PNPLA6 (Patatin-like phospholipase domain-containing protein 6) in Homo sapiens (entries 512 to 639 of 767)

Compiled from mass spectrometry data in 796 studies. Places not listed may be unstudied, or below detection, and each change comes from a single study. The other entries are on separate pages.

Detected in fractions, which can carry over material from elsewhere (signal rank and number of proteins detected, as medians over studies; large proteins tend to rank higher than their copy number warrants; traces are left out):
- retinal pigment epithelium, mitochondria-enriched fraction — no. 160 of 4100 (1 study)
- lung adenocarcinoma cell lines, membranes — no. 130 of 2200 (1 study)
- PC-3 cells, membranes — no. 280 of 4600 (1 study)
- HEK293T cells, SEC61b-positive ER membrane vesicles — no. 190 of 1700 (1 study)
- PNT2 cells, membranes — no. 390 of 3000 (1 study)
- HEK293T cells, REEP5-positive ER membrane vesicles — no. 480 of 3700 (1 study)
- fibroblasts, organelles — no. 760 of 6700 (1 study)
- fibroblasts, organelles (Homo sapiens with Murine respirovirus) — no. 790 of 6700 (1 study)
- MRC-5 cells, membranes — no. 520 of 2800 (1 study)
- cerebral cortex, microvessels — no. 800 of 6100 (1 study)
- IMR-90 cells, insoluble fraction — no. 960 of 7300 (1 study)
- Caco-2 cells, membranes — no. 590 of 2600 (1 study)
- HEK293 cells, polysome fractions 11-20 — no. 560 of 2300 (1 study)
- HCT116 cells, nucleus — no. 810 of 4700 (1 study)
- HCT116 cells, membranes — no. 580 of 2400 (1 study)
- A549 cells, late endosomes (Homo sapiens with Influenza A virus) — no. 1100 of 7200 (1 study)
- A549 cells, early endosomes (Homo sapiens with Influenza A virus) — no. 1200 of 7400 (1 study)
- myoblasts, membranes — no. 730 of 3000 (1 study)
- fibroblasts, nucleus (Homo sapiens with Murine respirovirus) — no. 1100 of 6600 (1 study)
- fibroblasts, nucleus — no. 1100 of 6600 (1 study)
- glioblastoma cells, mitochondria-associated membranes — no. 1300 of 7500 (1 study)
- liver, microsomes — no. 950 of 3800 (1 study)
- HEK293T cells, microsomes — no. 1200 of 5600 (1 study)
- angular gyrus, sarkosyl-insoluble fraction — no. 1400 of 7500 (1 study)
- metastatic melanoma tissue, extracellular vesicles — no. 1400 of 6000 (1 study)
- engineered vascular tissue, ECM-enriched extract (guanidine) — no. 1700 of 7800 (1 study)
- cerebral cortex, synaptoneurosomes — no. 1400 of 5400 (1 study)
- spinal cord, synaptoneurosomes — no. 1600 of 5500 (1 study)
- engineered vascular tissue, soluble extract — no. 2000 of 8100 (1 study)

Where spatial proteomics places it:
- endoplasmic reticulum — U2OS cells, liver, HEK293 cells, THP-1 cells, CFBE41o- cells, A549 cells

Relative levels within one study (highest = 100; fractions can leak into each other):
- thyroid cancer cells 100, biliary tract cancer cell lines 83, central nervous system cancer cell lines 79, pleura cancer cell lines 77, down to autonomic ganglia cancer cell lines 29
- MDA-MB-157 cells 100, SUM149PT cells 72, HCC1143 cells 51, BT-20 cells 50, down to MCF7 cells 36
- SET-2 cells 100, MV4-11 cells 90, MOLM-13 cells 72, SD-1 cells 65, down to U-937 cells 11
- RPMI-7951 cells 100, A375 cells 56, G-361 cells 55, SH-4 cells 40, down to SK-MEL-3 cells 22
- TALL-104 cells 100, CCRF-SB cells 62, COG-LL-356h cells 61, Kasumi-10 cells 59, down to HPB-ALL cells 28
- TT cells 100, SU.86.86 cells 39, KYSE-270 cells 37, COR-L24 cells 25
- PNT2 cells membranes 100, Caco-2 cells membranes 80, SK-BR-3 cells membranes 6
- RPE1 cells 100, HCT116 cells 89, U2OS cells 70, HEK293T cells 32
- SNU-387 cells 100, PH5CH hepatocytes 85, HLE cells 69, SNU-182 cells 62, down to HepG2 cells 21
- NCI-H2030 cells 100, NCI-H1975 cells 59, SK-MEL-2 cells 44, Jurkat cells 31, down to K562 cells 15
- MIA PaCa-2 cells 100, PANC-1 cells 55, AsPC-1 cells 52, SW1990 cells 48, down to Panc 10.05 cells 23
- SNU-387 cells 100, PH5CH cells 85, PH5CM-LTb1 cells 83, HLE cells 70, down to HepG2 cells 21
- GIN31 cells membranes 100, GIN8 cells membranes 85, astrocytes membranes 63, GIN28 cells membranes 38
- CaOV3 cells 100, OVSAHO cells 81, SK-OV-3 cells 69, IGROV1 cells 51, down to NIH:OVCAR-3 cells 22
- MOLM-16 cells 100, NOMO-1 cells 30, K562 cells 23
- fractions of HEK293T cells: REEP5-positive ER membrane vesicles 100, microsomes 13, whole 6
- fractions of HEK293T cells: SEC61b-positive ER membrane vesicles 100, microsomes 20, whole 7
- fractions of MDA-MB-231 cells: blebbisomes 100, motile vesicles 80, large extracellular vesicles 45, small extracellular vesicles 41

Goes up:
- 6 Gy irradiation (48 h) vs untreated, in PBRM1 knockout cells [human 1BR3-hTERT immortalized fibroblasts]: 1.6x (n=2)
- gefitinib (48 h) vs untreated, both with control siRNA [human A431 epidermoid carcinoma cells]: 1.3x (n=3)
- adipogenic differentiation (14 days) vs undifferentiated [human bone marrow-derived mesenchymal stromal cells expanded in culture]: 2.4x (n=5)
- doxycycline-induced EWSR1-ERG knockdown vs untreated [human CHLA-25 Ewing sarcoma cells with doxycycline-inducible EWSR1-ERG shRNA]: 1.8x (n=3)
- Torin plus CK2 inhibitor vs Torin alone [cultured human cells (FamC set)]: 1.4x (n=4)
- Torin plus CK2 inhibitor vs Torin alone [cultured human cells (FamB set)]: 1.4x (n=4)
- conversion into adipocyte-like cells vs non-converted fibroblasts [normal human dermal fibroblasts cultured in vitro]: 2.2x (n=6)
- 30 days of differentiation vs undifferentiated stem cells [human neocortex-derived neuroepithelial stem cell cultures]: 1.6x (n=3)
- 60 days of differentiation vs undifferentiated stem cells [human neocortex-derived neuroepithelial stem cell cultures]: 1.9x (n=3)
- 90 days of differentiation vs undifferentiated stem cells [human neocortex-derived neuroepithelial stem cell cultures]: 2.3x (n=3)
- 120 days of differentiation vs undifferentiated stem cells [human neocortex-derived neuroepithelial stem cell cultures]: 1.8x (n=2)
- orthochromatic stage vs polychromatophilic stage [FACS-sorted erythroid cells from in vitro differentiation of human CD34+ hematopoietic stem and progenitor cells]: 1.6x (n=4)
- TGFB1 (10 ng/mL, 48 h) vs untreated [human HCCLM3 hepatocellular carcinoma cells]: 1.6x (n=3)
- CSC-enriched spheroids in serum-free 3D culture vs adherent parental cells in serum-containing medium [human HCT116 colorectal cancer cells]: 1.8x (n=3)
- E326K GCase overexpression vs empty vector [human Flp-In T-REx HEK293 cells inducibly expressing V5-FLAG-tagged GCase or empty vector]: 1.3x (n=2)
- MRPS27 knockout vs wild type [human HEK293 cells]: 1.6x (n=4)
- MRPS31 knockout vs wild type [human HEK293 cells]: 2x (n=4)
- chronic heat stress 39 °C for 1 day vs 37 °C, wild type [human HEK293T cells]: 1.5x (n=3)
- chronic heat stress 39 °C for 4 days vs 37 °C, wild type [human HEK293T cells]: 2.2x (n=3)
- chronic heat stress 39 °C for 4 days vs 37 °C, Hsp90α knockout [human HEK293T cells]: 2.3x (n=3)
- chronic heat stress 39 °C for 4 days vs 37 °C, Hsp90β knockout [human HEK293T cells]: 2.2x (n=3)
- MG132 (from 2 h after infection) vs no MG132, in vaccinia virus infection at 12 h [human HFFF-TERT fibroblasts]: 1.3x (n=3)
- sodium butyrate (0.5 mM, 5 days) vs undifferentiated [human HL-60 clone 15 cells]: 1.6x (n=4)
- sodium butyrate plus IL-5 (5 days) vs undifferentiated [human HL-60 clone 15 cells]: 2.1x (n=4)
- miR-940 overexpression vs control pre-miR transfection [human HT-1080 fibrosarcoma cells]: 2.8x (n=4)
- PHD2 and GSTP1 double knockout vs control [human HT29 colorectal cancer cells]: 1.5x (n=3)
- ionizing radiation-induced senescence vs proliferating cells [human hTERT RPE-1 retinal pigment epithelial cells]: 1.5x (n=4)
- replicative senescent vs proliferative [NP-40-soluble fraction of human IMR90 lung fibroblasts]: 1.5x (n=4)
- replicative senescent vs proliferative, both ATP-supplemented [NP-40-soluble fraction of human IMR90 lung fibroblasts]: 1.5x (n=4)
- Inflachromene (5 days) vs untreated [proliferative early-passage human IMR90 lung fibroblasts]: 2x (n=3)
- ATG12 knockout vs wild type [human H9 embryonic stem cell-derived induced neurons at day 20 of differentiation]: 1.4x (n=4)
- day 60 vs day 5 of maturation, cTnC D65A mutant [human iPSC-derived cardiomyocytes]: 2.3x (n=3)
- day 17 of differentiation vs day 0 [human induced pluripotent stem cells differentiated into keratinocytes in culture]: 2x (n=5)
- day 5 vs day 0 of doxycycline-induced NGN3 differentiation [human NGN3-inducible iPSC-derived neurons (NGN3m line) differentiated in culture]: 1.6x (n=3)
- day 4 of differentiation vs day 0 iPSCs [human Ff-I01 iPSCs differentiated into hepatocyte-like cells in 2D culture]: 2.1x (n=2)
- day 7 of differentiation vs day 0 iPSCs [human Ff-I01 iPSCs differentiated into hepatocyte-like cells in 2D culture]: 2.8x (n=3)
- day 9 of differentiation vs day 0 iPSCs [human Ff-I01 iPSCs differentiated into hepatocyte-like cells in 2D culture]: 2.6x (n=3)
- day 11 of differentiation vs day 0 iPSCs [human Ff-I01 iPSCs differentiated into hepatocyte-like cells in 2D culture]: 2.4x (n=3); this study has 3 more such comparisons
- apical-out suspension culture vs Matrigel culture, both in differentiation medium for 6 days [human jejunal enteroids derived from adult stem cells]: 1.5x (n=4)
- pitavastatin (24 h) vs DMSO, in BRAF-inhibitor resistant cells [human K029A melanoma cells]: 1.3x (n=3)
- chronic BRAF-inhibitor resistant vs parental, both DMSO-treated [human K029A melanoma cells]: 1.4x (n=3)
- differentiation day 1 (24 h) vs proliferating myoblasts (day -1) [immortalized human KM155C25 skeletal muscle satellite cells]: 1.4x (n=3)
- alcohol-related cirrhosis vs healthy liver [RIPA-soluble protein fraction of human liver tissue]: 1.7x (n=11)
- 10 nM R1881 vs ethanol vehicle [human LNCaP cells grown in charcoal-stripped serum medium]: 1.6x (n=3)
- compound T (48 h) vs DMSO [human LNCaP cells]: 1.5x (n=3)
- day 15 of differentiation vs day 0, wild type [human LUHMES cells differentiated towards neurons in culture]: 3.3x (n=3)
- M1 macrophages vs monocytes [monocyte-derived myeloid cells from healthy human blood donors vs monocytes from healthy human blood donors]: 5.6x (n=3)
- M2 macrophages vs monocytes [monocyte-derived myeloid cells from healthy human blood donors vs monocytes from healthy human blood donors]: 5.8x (n=3)
- co-culture with neural progenitor cells vs spheroids alone [human MCF-7 breast cancer cells FACS-sorted from 3D spheroids]: 1.4x (n=4)
- palbociclib (7 days) vs DMSO, in serum-containing medium [human MDA-MB-231 breast cancer cells]: 1.6x (n=2)
- palbociclib (7 days) vs DMSO, serum-free medium for the last 24 h [human MDA-MB-231 breast cancer cells]: 1.5x (n=3)
- M1 polarization (LPS + IFN-gamma) vs M2 polarization (IL-4 + IL-13) [in vitro polarized macrophages derived from blood monocytes of healthy donors]: 1.9x (n=3)
- PRLX-93936 (500 nM, 10 h) vs DMSO [human PANC-1 pancreatic cancer cells]: 1.6x (n=3)
- RMC-7977 (168 h) vs DMSO [human PANC-1 pancreatic cancer cells]: 1.6x (n=3)
- 5 uM brequinar (24 h) vs DMSO [human PaTu-8902 pancreatic cancer cells]: 1.4x (n=3)
- 500 nM brequinar (7 days) vs DMSO [human PaTu-8902 pancreatic cancer cells]: 1.5x (n=3)
- 5 uM brequinar (24 h) vs DMSO [human PaTu-8988T pancreatic cancer cells]: 1.4x (n=3)
- PC3 prostate cancer cells vs benign RWPE-1 cells, both in MEM [human PC3 prostate cancer cells vs human RWPE-1 benign prostate epithelial cells]: 3.7x (n=3)
- day 8 vs day 0 of neuronal induction, 2D culture [human ReNcell neural stem cells differentiated into neurons]: 1.8x (n=2)
- day 18 vs day 0 of neuronal induction, 2D culture [human ReNcell neural stem cells differentiated into neurons]: 1.6x (n=2)
- day 8 vs day 0 of neuronal induction, 3D culture [human ReNcell neural stem cells differentiated into neurons]: 1.4x (n=2)
- day 18 vs day 0 of neuronal induction, 3D culture [human ReNcell neural stem cells differentiated into neurons]: 1.6x (n=2)
- retinoic acid (7 days) vs vehicle [human SH-SY5Y neuroblastoma cells]: 2.2x (n=3)
- differentiated vs undifferentiated, wild type [human SH-SY5Y neuroblastoma cells]: 1.8x (n=3)
- FT671 vs DMSO, undifferentiated [human SH-SY5Y neuroblastoma cells]: 1.9x (n=3)
- retinoic acid in 10% FBS for 6 days vs undifferentiated [human SH-SY5Y neuroblastoma cells]: 3.2x (n=3)
- retinoic acid then retinoic acid plus TPA in 10% FBS for 6 days vs undifferentiated [human SH-SY5Y neuroblastoma cells]: 3x (n=3)
- differentiation for 10 days vs undifferentiated, wild type [human SH-SY5Y neuroblastoma cells]: 1.6x (n=3)
- 3D culture vs 2D culture [human SK-HEP-1 hepatocellular carcinoma cells]: 1.7x (n=4)
- 4 days vs 0 min of differentiation [human pluripotent stem cells differentiating into cerebral organoids]: 1.3x (n=4)
- Pladienolide B (1.5 nM, 48 h) vs untreated [human SW620 colorectal adenocarcinoma cells]: 1.5x (n=3)
- 20 nm ammonium gold nanoparticles (15 µg/mL, 24 h) vs untreated [undifferentiated human THP-1 monocytic cells]: 1.6x (n=3)
- PMA-differentiated M0 macrophages vs undifferentiated THP-1 monocytes [PMA-differentiated human THP-1 macrophages vs human THP-1 cells]: 3.2x (n=3)
- 2% DMSO vs N2B27 medium without DMSO [human naive pluripotent stem cells differentiated in 2D culture toward trophectoderm]: 1.6x
- prostratin vs untreated [human U1 promonocytic cells latently infected with HIV-1]: 1.5x (n=3)

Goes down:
- long-term zinc treatment vs untreated [human 22Rv1 prostate cancer cells]: 1.6x (n=3)
- dBET6-resistant vs parental [human A1847 ovarian cancer cells]: 1.9x (n=4)
- thalidomide-degrader-resistant vs parental [human A1847 ovarian cancer cells]: 3.9x (n=4)
- nsp15 H235A EndoU mutant vs wild-type SARS-CoV-2 (72 h) [human stem cell-derived lung alveolar type II epithelial cells]: 1.6x (n=3)
- EBV infection (4 days) vs uninfected [primary B cells isolated from human peripheral blood and cultured]: 1.3x (n=3)